## Cer with a 20:0 acyl chain

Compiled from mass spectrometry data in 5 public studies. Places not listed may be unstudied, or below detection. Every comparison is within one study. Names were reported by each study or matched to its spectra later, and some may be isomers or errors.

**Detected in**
blood plasma (Homo sapiens)	2 studies
liver (Homo sapiens)	1 study
urine (Homo sapiens)	1 study
epididymal adipose tissue (Mus musculus)	1 study
cerebral cortex (Mus musculus)	1 study
liver (Mus musculus)	1 study
skeletal muscle (Mus musculus)	1 study
entorhinal cortex (Mus musculus)	1 study
primary visual cortex (Mus musculus)	1 study

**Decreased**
blood plasma from adult patients undergoing surgery; cirrhosis vs normal liver histology: 1.6× (n=20)
cerebral cortex of male C57BL/6J mice; aged (112 weeks) vs young (8 weeks): 2× (n=5)
liver biopsies from human patients; cirrhosis vs normal liver: 1.8× (n=20)
liver of male C57BL/6J mice; aged (112 weeks) vs young (8 weeks): 1.6× (n=5)